== Rattus norvegicus Nadk2 – NAD kinase 2, mitochondrial ==

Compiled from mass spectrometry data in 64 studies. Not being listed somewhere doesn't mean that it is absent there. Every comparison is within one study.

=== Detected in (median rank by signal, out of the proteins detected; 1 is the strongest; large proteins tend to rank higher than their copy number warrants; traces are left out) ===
  liver  #360 of 3300 (13 studies, middle half 310 to 580)
  primary hepatocytes  #550 of 2200 (1 study)
  liver microtissues  #410 of 880 (1 study)
  cerebellar white matter  #1300 of 4900 (1 study)
  cerebellum molecular layer  #1400 of 5100 (1 study)
  heart  #1300 of 4200 (7 studies, 900 to 2300)
  brain  #1200 of 3300 (3 studies, 1100 to 2300)
  lateral septum  #1400 of 3800 (1 study)
  heart ventricle  #1100 of 2100 (1 study)
  medial prefrontal cortex  #1600 of 4500 (1 study)
  medial amygdala  #1700 of 4500 (1 study)
  spinal cord  #1900 of 5500 (4 studies, 1500 to 2800)
  spinal dorsal horn  #1000 of 1700 (1 study)
  kidney  #2000 of 6200 (4 studies, 1400 to 2400)
  kidney tubules  #2000 of 5900 (1 study)
  hippocampus  #1900 of 4800 (7 studies, 1300 to 3100)
  heart left ventricle  #1600 of 3300 (4 studies, 1100 to 1700)
  glomerulus  #2300 of 6200 (1 study)
  lung  #2500 of 7600 (2 studies, 2500 to 2600)
  trigeminal ganglion  #2100 of 4800 (1 study)
  nucleus accumbens  #2400 of 5900 (2 studies, 1500 to 3300)
  R28 cells  #2100 of 4200 (1 study)
  frontal cortex  #2400 of 5800 (2 studies, 1700 to 3100)
  oligodendrocyte precursor cells  #1900 of 3400 (1 study)
  submandibular gland  #2300 of 4700 (1 study)
  neurointermediate lobe of pituitary  #2900 of 7400 (2 studies, 2600 to 3300)
  heart primordium  #3000 of 7200 (1 study)
  testis  #2400 of 4200 (2 studies, 1900 to 2800)
  INS-1E cells  #3900 of 10000 (1 study)
  cortical neurons  #2600 of 4700 (1 study)
  primitive heart tube  #3400 of 7100 (1 study)
  prostate  #2600 of 3900 (1 study)
  atrial cardiomyocytes  #2900 of 4400 (1 study)
  cultured neuronal cells  #4000 of 6300 (1 study)
  cardiomyocytes  #3800 of 5500 (1 study)

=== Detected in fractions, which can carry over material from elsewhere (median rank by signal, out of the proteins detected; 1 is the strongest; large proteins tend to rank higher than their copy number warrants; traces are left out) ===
  INS-1E cells, membranes  #2700 of 9300 (1 study)

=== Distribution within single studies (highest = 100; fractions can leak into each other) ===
  liver 100, heart 17, brain 8, kidney 5, down to testis 4
  kidney 100, lung 54, testis 47
  angiotumoroids 100, tumor cell spheroids 56, microvascular fragment spheroids 26
  fractions of INS-1E cells: membranes 100, whole 77, nucleus 27, cytoplasm 16

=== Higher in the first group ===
  angiotumoroid (tumor cells plus microvascular fragments) vs microvascular fragment spheroid — angiotumoroids of primary rat breast tumor cells co-cultured with adipose-derived microvascular fragments in low-attachment culture vs spheroids of rat adipose-derived microvascular fragments grown in low-attachment culture — 3.6x (n=4)
  3 days of differentiation vs undifferentiated myoblasts — membrane-enriched fraction of rat L6 myoblast cell line differentiated into myotubes — 1.3x (n=3)
  7-day myotubes vs undifferentiated myoblasts — membrane-enriched fraction of rat L6 myoblast cell line differentiated into myotubes — 2x (n=3)

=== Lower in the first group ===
  pork protein diet vs casein diet — liver of male Sprague-Dawley rats — 1.9x (n=10)

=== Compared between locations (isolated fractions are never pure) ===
  brain vs liver — Rattus norvegicus — 4.2x lower (n=3)
  cytoplasm vs total lysate — Rattus norvegicus INS-1E cells — 7.1x lower (n=3)
  nucleus vs total lysate — Rattus norvegicus INS-1E cells — 3x lower (n=3)
  kidney vs liver — Rattus norvegicus — 5.9x lower (n=3)
  liver vs brain — Rattus norvegicus — 11x higher (n=8, technical repeats)
  lung vs kidney — Rattus norvegicus — 2x lower (n=4)
  testis vs liver, both fresh frozen — Rattus norvegicus — 18x lower (n=4)
  testis vs kidney — Rattus norvegicus — 2.1x lower (n=4)
  testis vs liver — Rattus norvegicus — 10x lower (n=3)